Mus musculus Rbck1 (RanBP-type and C3HC4-type zinc finger-containing protein 1)

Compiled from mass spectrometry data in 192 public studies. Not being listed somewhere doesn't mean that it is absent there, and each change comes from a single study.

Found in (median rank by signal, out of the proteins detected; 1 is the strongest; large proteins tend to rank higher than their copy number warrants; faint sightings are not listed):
• activated CD4+ T cells [#980 of 4600 (2 studies, 960 to 990)]
• naive CD4+ T cells [#960 of 4200 (2 studies, 920 to 990)]
• induced regulatory T cells [#1300 of 3800 (1 study)]
• primary neurons [#2100 of 9200 (1 study)]
• reticulocytes [#1100 of 2500 (1 study)]
• lymph node T cells [#2300 of 7000 (1 study)]
• dorsal root ganglion [#2700 of 8800 (2 studies, 2100 to 3400)]
• spinal cord macrophages [#2900 of 8400 (1 study)]
• Th2 cells [#2700 of 7200 (2 studies, 2600 to 2800)]
• glomeruli [#3200 of 9700 (1 study)]
• bone marrow inflammatory monocytes [#2700 of 6700 (1 study)]
• γδT17 cells [#2600 of 6100 (1 study)]
• liver sinusoidal endothelial cells [#2700 of 6500 (1 study)]
• CD4+ T cells [#3000 of 7100 (6 studies, 2400 to 3600)]
• lung fibroblasts [#3000 of 7100 (1 study)]
• cytotoxic T cells [#3000 of 6600 (5 studies, 2600 to 3200)]
• activated splenocytes [#2700 of 5000 (1 study)]
• skin fibroblasts [#2800 of 5400 (1 study)]
• B cells [#3100 of 6800 (2 studies, 2600 to 3600)]
• Th17 cells [#3000 of 6000 (1 study)]
• mini-oocytes [#3000 of 6000 (1 study)]
• naive CD8+ T cells [#2700 of 4700 (2 studies, 2600 to 2700)]
• spleen T cells [#2300 of 3300 (1 study)]
• peritoneal macrophages [#3300 of 6800 (1 study)]
• natural killer cells [#2700 of 4600 (2 studies, 2700 to 2800)]
• glomerulus [#3200 of 6300 (3 studies, 3100 to 5700)]
• diaphragm [#3200 of 6100 (1 study)]
• podocytes [#3600 of 7400 (1 study)]
• CD8+ T cells [#3400 of 6700 (11 studies, middle half 2600 to 3800)]
• subcutaneous white adipose tissue [#3400 of 6900 (2 studies, 2200 to 4700)]
• lung neutrophils [#2700 of 4200 (1 study)]
• activated B cells [#3700 of 7800 (2 studies, 3400 to 3900)]
• T cells [#3300 of 6100 (3 studies, 2600 to 3300)]
• midbrain [#3000 of 5100 (1 study)]
• heart left ventricle [#3000 of 5100 (1 study)]
• heart [#2800 of 4500 (3 studies, 2600 to 2800)]
• testis [#4200 of 9600 (2 studies, 3400 to 4900)]
• RAW264.7 cells [#3200 of 5700 (2 studies, 3100 to 3400)]
• marginal zone B cells [#3000 of 4900 (1 study)]
• splenic marginal zone B cells [#3000 of 4900 (1 study)]
• soleus muscle [#3000 of 4800 (1 study)]
• immortalized bone marrow-derived macrophages [#3200 of 5100 (3 studies, 3000 to 4100)]
• spleen B cells [#3400 of 5900 (2 studies, 3400 to 3500)]
• ML-1 cells [#3700 of 7000 (1 study)]
• MutuDC cells [#3600 of 6400 (1 study)]
• striatum [#3500 of 6100 (4 studies, 2700 to 3900)]
• AML cells [#3400 of 5600 (1 study)]
• embryonic stem cells [#3700 of 6700 (6 studies, 720 to 5200)]
• microglia [#3800 of 7000 (5 studies, 3000 to 4300)]
• colon epithelial cells [#3900 of 7300 (2 studies)]
• bone marrow-derived macrophages [#3600 of 6300 (6 studies, 2900 to 4500)]
• colon epithelium (Mus musculus with Citrobacter rodentium) [#3700 of 6300 (1 study)]
• peritoneal mast cells [#3200 of 4700 (1 study)]
• sciatic nerve [#3900 of 7000 (3 studies, 2400 to 4200)]
• pluripotent stem cells [#3900 of 7000 (1 study)]
• kidney [#4400 of 8700 (2 studies, 4000 to 4800)]
• mIMCD3 cells [#3500 of 5500 (1 study)]
• cerebellum [#3900 of 6900 (3 studies, 3600 to 4000)]
• BMA3.1A7 cells [#3500 of 5500 (1 study)]
• IMG microglial cells [#4200 of 7700 (2 studies, 4000 to 4400)]
• kidney glomerulus [#4500 of 8800 (1 study)]
• blood progenitor cells [#4300 of 8300 (1 study)]
• peritoneal exudate cells [#3300 of 4700 (1 study)]
• cultured microglia [#4000 of 7000 (1 study)]
• brain [#4200 of 7600 (7 studies, 2500 to 4900)]
• mast cells [#3900 of 6600 (1 study)]
• fibroblasts [#4300 of 7900 (1 study)]
• thalamus [#4500 of 8800 (1 study)]
• cardiac outflow tract [#3900 of 6200 (1 study)]
• retina [#4200 of 7300 (1 study)]
• Ba/F3 cells [#3600 of 5300 (2 studies, 3400 to 3800)]
• liver [#4200 of 7100 (9 studies, middle half 3400 to 5000)]
• hypothalamus [#4100 of 6700 (4 studies, 3700 to 4200)]
• splenic red pulp macrophages [#4000 of 6400 (1 study)]
• thymus [#4500 of 8000 (1 study)]
• cerebral cortex [#4100 of 6800 (5 studies, 1700 to 4700)]
• embryo [#3800 of 5700 (1 study)]
• ovary [#4200 of 6900 (2 studies, 3200 to 5300)]
• spleen [#4400 of 7400 (6 studies, 2600 to 5100)]
• lung [#4400 of 7300 (8 studies, middle half 3400 to 5100)]
• hippocampus [#4200 of 6500 (5 studies, 1500 to 4600)]
• preosteoclasts [#3900 of 5600 (1 study)]
• head [#4000 of 5800 (1 study)]
• J774A.1 cells [#4000 of 5900 (1 study)]
• thoracic aorta [#4700 of 7900 (1 study)]
• large intestine [#4600 of 7300 (1 study)]
• embryo head [#4600 of 7400 (1 study)]
• MH22a cells [#4300 of 6300 (1 study)]
• BV-2 cells [#4600 of 7100 (2 studies, 4100 to 5100)]
• femur [#4400 of 6200 (1 study)]
• spermatocytes [#4600 of 7000 (1 study)]
• gonadal adipose tissue [#4500 of 6400 (1 study)]
• forearm bone [#4500 of 6400 (1 study)]
• small intestine [#4600 of 6900 (1 study)]
• gonadal white adipocytes [#4900 of 7600 (1 study)]
• embryonic fibroblasts [#4800 of 6900 (9 studies, middle half 4300 to 4800)]
• subcutaneous adipose tissue [#5300 of 8700 (1 study)]
• Hepa 1-6 cells [#5000 of 7800 (1 study)]
• C2C12 cells [#4900 of 7200 (1 study)]
• pancreas [#5200 of 7900 (1 study)]
• visceral adipose tissue [#5500 of 8700 (1 study)]
• colon [#5700 of 8800 (3 studies, 3000 to 6800)]
• MIN6 cells [#5700 of 8300 (1 study)]
• hepatoma cells [#6000 of 8600 (1 study)]

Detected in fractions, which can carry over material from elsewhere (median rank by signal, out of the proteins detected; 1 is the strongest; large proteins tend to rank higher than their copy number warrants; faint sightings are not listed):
• small intestinal epithelial cells, cytosol [#1200 of 4900 (1 study)]
• mesothelial cells, cytosol [#1200 of 4200 (1 study)]

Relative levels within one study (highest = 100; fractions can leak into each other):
• dorsal root ganglion 100, dorsal spinal cord 87, sciatic nerve 85

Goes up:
• primary B cells from mouse lymph nodes, activated in culture | rapamycin vs no rapamycin, both with anti-IgM + anti-CD40 + IL-4 | 1.7-fold (n=3)
• mouse embryonic stem cells (E14TG2a) differentiated towards epiblast-like cells | 72 h of epiblast-like cell induction vs untreated | 1.8-fold (n=4)
• primary hepatocytes isolated from mouse liver, cultured | Lrrc58 siRNA A vs scramble siRNA | 2-fold (n=5)
• primary hepatocytes isolated from mouse liver, cultured | Lrrc58 siRNA B vs scramble siRNA | 1.6-fold (n=5)
• allograft tumors of mouse melanoma cells grown in C57BL/6 mice | Ndufs4 knockout vs non-targeting control | 1.6-fold (n=4)
• oocyte-like cells (mini-oocytes) induced in culture from mouse embryonic stem cells vs fully grown oocytes collected from ovaries of mice | 4F mini-oocytes (day 21) vs in vivo fully grown oocytes | 1.9-fold (n=3)
• oocyte-like cells (mini-oocytes) induced in culture from mouse embryonic stem cells vs fully grown oocytes collected from ovaries of mice | 8F mini-oocytes (day 21) vs in vivo fully grown oocytes | 1.6-fold (n=3)

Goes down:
• B cells purified from lymph nodes of adult C57BL/6 mice | anti-IgM (40 h) vs naive | 1.6-fold (n=3)
• B cells purified from lymph nodes of adult C57BL/6 mice | anti-IgM + IL-4 (40 h) vs naive | 1.5-fold (n=3)
• EpCAM+ colonic epithelial cells sorted from distal colon of C57BL/6 mice | wild-type C. rodentium-attached cells (6 dpi) vs uninfected | 1.8-fold (n=3)
• EpCAM+ colonic epithelial cells sorted from distal colon of C57BL/6 mice | CRM12 C. rodentium-attached cells (6 dpi) vs uninfected | 1.7-fold (n=3)
• mouse embryonic fibroblasts and early iPSC colonies during reprogramming with Yamanaka factors | CYLD-deficient vs wild-type, day 4 of reprogramming | 2-fold (n=3)
• mouse embryonic stem cell-derived gastruloids | 120 h vs 0 h | 1.7-fold (n=3)
• sorted male germ cells from mouse testis | zygotene vs leptotene spermatocytes | 2.2-fold (n=3)

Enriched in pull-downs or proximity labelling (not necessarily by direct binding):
• Strep-Tactin pull-downs from LPS-expanded primary splenic B cells of mice | hCD40-OST pull-down vs wild-type untagged control, both stimulated with anti-CD40 antibody for 30 s | quantified only in CD40 30 s (n=3)
• Strep-Tactin pull-downs from LPS-expanded primary splenic B cells of mice | hCD40-OST pull-down vs wild-type untagged control, both stimulated with anti-CD40 antibody for 120 s | quantified only in CD40 120 s (n=3)
• biotinylated proteins captured from hippocampal CA1 pyramidal neurons of mice | Homer1 intrabody-TurboID vs control TurboID | 3.5-fold (n=4)
• acyl-biotin exchange pull-downs from immortalized mouse bone marrow-derived macrophages | hydroxylamine-treated vs no-hydroxylamine control, untreated cells | 2.4-fold (n=3)
• tandem FLAG/Strep affinity purifications with recombinant GITR ligand from PMA/ionomycin pre-activated C57BL/6J mouse T cells | GITR ligand-stimulated signalling complex vs negative control pull-downs | quantified only in GITRL stimulated (n=3)

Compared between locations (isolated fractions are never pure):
• Mus musculus | kidney vs brain | 1.4-fold lower (n=2)
• Mus musculus | pDC vs cDC1 | 1.6-fold higher (n=4)

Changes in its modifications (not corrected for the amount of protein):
• Y328 phosphorylation (Q9WUB0): short-term expanded primary CD4+ T cells from mouse lymph nodes and spleen | TCR stimulation (120 s) vs unstimulated | 7.3-fold higher (n=3)
• Y328 phosphorylation (Q9WUB0): short-term expanded primary CD4+ T cells from mouse lymph nodes and spleen | TCR stimulation (300 s) vs unstimulated | 8.2-fold higher (n=3)
• Y328 phosphorylation (Q9WUB0): short-term expanded primary CD4+ T cells from mouse lymph nodes and spleen | TCR stimulation (600 s) vs unstimulated | 5.7-fold higher (n=3)